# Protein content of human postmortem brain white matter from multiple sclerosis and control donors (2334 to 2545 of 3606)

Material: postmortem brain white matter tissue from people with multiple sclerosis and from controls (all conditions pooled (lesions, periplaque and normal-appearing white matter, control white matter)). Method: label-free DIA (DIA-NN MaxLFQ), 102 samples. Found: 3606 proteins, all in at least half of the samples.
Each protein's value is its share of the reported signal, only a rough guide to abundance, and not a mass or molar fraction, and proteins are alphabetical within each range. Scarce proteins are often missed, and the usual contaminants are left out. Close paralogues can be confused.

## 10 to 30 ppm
symbol	name
AARSD1	Alanyl-tRNA editing protein Aarsd1
ABCF2	ATP-binding cassette sub-family F member 2
ABRAXAS2	BRISC complex subunit Abraxas 2
ACAD8	Isobutyryl-CoA dehydrogenase, mitochondrial
ACSS3	Acyl-CoA synthetase short-chain family member 3, mitochondrial
ACTN2	Alpha-actinin-2
ACYP1	Acylphosphatase-1
ADSS1	Adenylosuccinate synthetase isozyme 1
AFDN	Afadin
AGK	Acylglycerol kinase, mitochondrial
AGO3	Protein argonaute-3
ANKMY2	Ankyrin repeat and MYND domain-containing protein 2
ANP32E	Acidic leucine-rich nuclear phosphoprotein 32 family member E
AP3B1	AP-3 complex subunit beta-1
AP3S1	AP-3 complex subunit sigma-1
ARHGAP21	Rho GTPase-activating protein 21
ARHGAP35	Rho GTPase-activating protein 35
ASPH	Aspartyl/asparaginyl beta-hydroxylase
B2M	Beta-2-microglobulin
BCAM	Basal cell adhesion molecule
BCAS3	BCAS3 microtubule associated cell migration factor
BRAF	Serine/threonine-protein kinase B-raf
BRSK2	Serine/threonine-protein kinase BRSK2
BUB3	Mitotic checkpoint protein BUB3
C11orf68	UPF0696 protein C11orf68
C8orf82	UPF0598 protein C8orf82
CALB2	Calretinin
CAMKK2	Calcium/calmodulin-dependent protein kinase kinase 2
CAMKV	CaM kinase-like vesicle-associated protein
CAV1	Caveolin-1
CBS	Cystathionine beta-synthase
CCDC124	Coiled-coil domain-containing protein 124
CD14	Monocyte differentiation antigen CD14
CFH	Complement factor H
CHDH	Choline dehydrogenase, mitochondrial
CHI3L1	Chitinase-3-like protein 1
CLDND1	Claudin domain-containing protein 1
CLEC2L	C-type lectin domain family 2 member L
CNTFR	Ciliary neurotrophic factor receptor subunit alpha
COA3	Cytochrome c oxidase assembly factor 3 homolog, mitochondrial
COPE	Coatomer subunit epsilon
COQ7	NADPH-dependent 3-demethoxyubiquinone 3-hydroxylase, mitochondrial
CORO7	Coronin-7
CPE	Carboxypeptidase E
CPPED1	Serine/threonine-protein phosphatase CPPED1
CREB1	Cyclic AMP-responsive element-binding protein 1
CTNNBL1	Beta-catenin-like protein 1
CUL1	Cullin-1
CUL3	Cullin-3
CUL4A	Cullin-4A
CUTC	Copper homeostasis protein cutC homolog
DAAM1	Disheveled-associated activator of morphogenesis 1
DAG1	Dystroglycan 1
DDX5	Probable ATP-dependent RNA helicase DDX5
DEK	Protein DEK
DHCR7	7-dehydrocholesterol reductase
DLG2	Disks large homolog 2
DMWD	Dystrophia myotonica WD repeat-containing protein
DOCK10	Dedicator of cytokinesis protein 10
DRG2	Developmentally-regulated GTP-binding protein 2
DSP	Desmoplakin
DYNLT1	Dynein light chain Tctex-type 1
EFEMP1	EGF-containing fibulin-like extracellular matrix protein 1
EIF2B3	Translation initiation factor eIF2B subunit gamma
EIF3E	Eukaryotic translation initiation factor 3 subunit E
EIF3J	Eukaryotic translation initiation factor 3 subunit J
EIF4G2	Eukaryotic translation initiation factor 4 gamma 2
EIPR1	EARP and GARP complex-interacting protein 1
EML3	Echinoderm microtubule-associated protein-like 3
ENSA	Alpha-endosulfine
EPS15	Epidermal growth factor receptor substrate 15
ERAP1	Endoplasmic reticulum aminopeptidase 1
ERMP1	Endoplasmic reticulum metallopeptidase 1
EXOC3	Exocyst complex component 3
F3	Tissue factor
FAM98A	Protein FAM98A
FBL	rRNA 2'-O-methyltransferase fibrillarin
FCGBP	IgGFc-binding protein
FCSK	L-fucose kinase
FERMT3	Fermitin family homolog 3
FKBP5	Peptidyl-prolyl cis-trans isomerase FKBP5
FXR2	RNA-binding protein FXR2
GCN1	Stalled ribosome sensor GCN1
GMDS	GDP-mannose 4,6 dehydratase
GNB5	Guanine nucleotide-binding protein subunit beta-5
GPN1	GPN-loop GTPase 1
GTF2I	General transcription factor II-I
HDLBP	Vigilin
HIKESHI	Protein Hikeshi
HMGCS1	Hydroxymethylglutaryl-CoA synthase, cytoplasmic
HOOK3	Protein Hook homolog 3
IARS1	Isoleucine--tRNA ligase, cytoplasmic
IFIT3	Interferon-induced protein with tetratricopeptide repeats 3
ISCA2	Iron-sulfur cluster assembly 2 homolog, mitochondrial
ITIH4	Inter-alpha-trypsin inhibitor heavy chain H4
ITPR2	Inositol 1,4,5-trisphosphate-gated calcium channel ITPR2
KDSR	3-ketodihydrosphingosine reductase
KIAA0513	Uncharacterized protein KIAA0513
LAMA2	Laminin subunit alpha-2
LIMK1	LIM domain kinase 1
LIN7A	Protein lin-7 homolog A
LPP	Lipoma-preferred partner
LRRC8A	Volume-regulated anion channel subunit LRRC8A
LSM1	U6 snRNA-associated Sm-like protein LSm1
LUM	Lumican
LYZ	Lysozyme C
MACROD2	ADP-ribose glycohydrolase MACROD2
MAGED2	Melanoma-associated antigen D2
MAN2C1	Alpha-mannosidase 2C1
MBOAT7	Membrane-bound acylglycerophosphatidylinositol O-acyltransferase MBOAT7
MLYCD	Malonyl-CoA decarboxylase, mitochondrial
MPV17	Mitochondrial inner membrane protein Mpv17
MROH1	Maestro heat-like repeat-containing protein family member 1
MSRA	Mitochondrial peptide methionine sulfoxide reductase
MTX2	Metaxin-2
NDE1	Nuclear distribution protein nudE homolog 1
NDUFAF3	NADH dehydrogenase [ubiquinone] 1 alpha subcomplex assembly factor 3
NEK9	Serine/threonine-protein kinase Nek9
NIBAN2	Protein Niban 2
NME3	Nucleoside diphosphate kinase 3
NMRAL1	NmrA-like family domain-containing protein 1
NOP58	Nucleolar protein 58
NUBPL	Iron-sulfur cluster transfer protein NUBPL
ORM2	Alpha-1-acid glycoprotein 2
OSBPL1A	Oxysterol-binding protein-related protein 1
OSBPL2	Oxysterol-binding protein-related protein 2
P0DOX7	Immunoglobulin kappa light chain
PABPC4	Polyadenylate-binding protein 4
PABPN1	Polyadenylate-binding protein 2
PCYT1A	Choline-phosphate cytidylyltransferase A
PDCD10	Programmed cell death protein 10
PDLIM4	PDZ and LIM domain protein 4
PDPR	Pyruvate dehydrogenase phosphatase regulatory subunit, mitochondrial
PGAM5	Serine/threonine-protein phosphatase PGAM5, mitochondrial
PHYKPL	5-phosphohydroxy-L-lysine phospho-lyase
PIN4	Peptidyl-prolyl cis-trans isomerase NIMA-interacting 4
PLAA	Phospholipase A-2-activating protein
PLAAT3	Phospholipase A and acyltransferase 3
PLP2	Proteolipid protein 2
PPP6C	Serine/threonine-protein phosphatase 6 catalytic subunit
PRCP	Lysosomal Pro-X carboxypeptidase
PREX1	Phosphatidylinositol 3,4,5-trisphosphate-dependent Rac exchanger 1 protein
PRMT2	Protein arginine N-methyltransferase 2
PSMB8	Proteasome subunit beta type-8
PSPH	Phosphoserine phosphatase
PTMA	Prothymosin alpha
PTP4A2	Protein tyrosine phosphatase type IVA 2
PXK	PX domain-containing protein kinase-like protein
PYGL	Glycogen phosphorylase, liver form
RABGEF1	Rab5 GDP/GTP exchange factor
RAD21	Double-strand-break repair protein rad21 homolog
RASA1	Ras GTPase-activating protein 1
RGS20	Regulator of G-protein signaling 20
RGS7	Regulator of G-protein signaling 7
RNASET2	Ribonuclease T2
RNF170	E3 ubiquitin-protein ligase RNF170
RPL36AL	Ribosomal protein eL42-like
RPL38	Large ribosomal subunit protein eL38
RPS29	Small ribosomal subunit protein uS14
RRAGC	Ras-related GTP-binding protein C
RTN3	Reticulon-3
SCFD1	Sec1 family domain-containing protein 1
SDR39U1	Epimerase family protein SDR39U1
SEC23B	Protein transport protein Sec23B
SERPINF1	Pigment epithelium-derived factor
SERPINI1	Neuroserpin
SHPK	Sedoheptulokinase
SKIC3	Superkiller complex protein 3
SLC1A4	Neutral amino acid transporter A
SLC25A10	Mitochondrial dicarboxylate carrier
SLK	STE20-like serine/threonine-protein kinase
SNRPA	U1 small nuclear ribonucleoprotein A
SNRPB/SNRPN	Small nuclear ribonucleoprotein-associated proteins B and B'
SNRPD2	Small nuclear ribonucleoprotein Sm D2
SPECC1	Cytospin-B
SRRM2	Serine/arginine repetitive matrix protein 2
STARD7	StAR-related lipid transfer protein 7, mitochondrial
STK38L	Serine/threonine-protein kinase 38-like
STX4	Syntaxin-4
SULT4A1	Sulfotransferase 4A1
SUMO1	Small ubiquitin-related modifier 1
SUN2	SUN domain-containing protein 2
SYNPO	Synaptopodin
SYT11	Synaptotagmin-11
TACC1	Transforming acidic coiled-coil-containing protein 1
TAPBP	Tapasin
TBK1	Serine/threonine-protein kinase TBK1
TGM2	Protein-glutamine gamma-glutamyltransferase 2
THYN1	Thymocyte nuclear protein 1
TIMM44	Mitochondrial import inner membrane translocase subunit TIM44
TMED4	Transmembrane emp24 domain-containing protein 4
TMEM63A	Mechanosensitive cation channel TMEM63A
TP53I3	Quinone oxidoreductase PIG3
TRA2A	Transformer-2 protein homolog alpha
TRAPPC10	Trafficking protein particle complex subunit 10
TRAPPC9	Trafficking protein particle complex subunit 9
TRIM36	E3 ubiquitin-protein ligase TRIM36
TSNAX	Translin-associated protein X
TTLL12	Tubulin--tyrosine ligase-like protein 12
TYMP	Thymidine phosphorylase
UAP1L1	UDP-N-acetylhexosamine pyrophosphorylase-like protein 1
UBTF	Nucleolar transcription factor 1
UPF1	Regulator of nonsense transcripts 1
USP12	Ubiquitin carboxyl-terminal hydrolase 12
USP8	Ubiquitin carboxyl-terminal hydrolase 8
VASN	Vasorin
VPS18	Vacuolar protein sorting-associated protein 18 homolog
VPS28	Vacuolar protein sorting-associated protein 28 homolog
WASHC4	WASH complex subunit 4
WDFY1	WD repeat and FYVE domain-containing protein 1
WDR54	WD repeat-containing protein 54
ZC3H13	Zinc finger CCCH domain-containing protein 13